**Cyp9c1 – Cytochrome P450 9c1, Drosophila melanogaster [Q9W130]**

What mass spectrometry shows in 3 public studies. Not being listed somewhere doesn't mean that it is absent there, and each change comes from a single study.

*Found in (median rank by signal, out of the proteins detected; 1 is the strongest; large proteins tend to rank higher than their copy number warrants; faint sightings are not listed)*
- midgut — #240 of 1400 (1 study)
- trachea — #440 of 700 (1 study)
- larva — #1400 of 5100 (2 studies, 1200 to 1600)
- prepupa — #1800 of 6900 (1 study)

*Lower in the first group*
- fat body of third instar Drosophila melanogaster larvae; POLγ exonuclease-deficient mtDNA mutator vs tamas wild-type control: 2.9-fold (n=4)